Staphylococcus aureus Putative lipoprotein (SAUSA300_0372)

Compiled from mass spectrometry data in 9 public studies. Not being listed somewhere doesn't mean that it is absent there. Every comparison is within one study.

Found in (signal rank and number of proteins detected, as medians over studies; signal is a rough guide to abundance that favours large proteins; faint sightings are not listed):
- cultured cells  no. 130 of 1400 (7 studies, 23 to 520)

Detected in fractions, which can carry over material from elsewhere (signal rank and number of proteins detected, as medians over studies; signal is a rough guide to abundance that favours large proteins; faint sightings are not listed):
- cultured cells, culture medium  no. 22 of 950 (2 studies, 20 to 23)
- cultured cells, cell surface  no. 28 of 560 (1 study)

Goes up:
- cells of Staphylococcus aureus USA300 LAC grown in TSB | 16 h vs 3 h of growth | 2× (n=4)
- Staphylococcus aureus JE2 (MRSA) cultures grown on agar | growth in milk vs growth on BHI | 1.6× (n=5)
- Staphylococcus aureus JE2 (MRSA) cultures grown on agar | growth in milk vs growth on bovine serum | 1.8× (n=5)

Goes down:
- secreted proteins (TCA-precipitated culture supernatant) of Staphylococcus aureus USA300 LAC grown in TSB for 15 h | xdrA mutant vs wild type, stationary phase (15 h) | 2× (n=3)
- Staphylococcus aureus USA300 Lac (JE2) cells | 6 µM L15 (5 h) vs DMSO | 3.6× (n=4)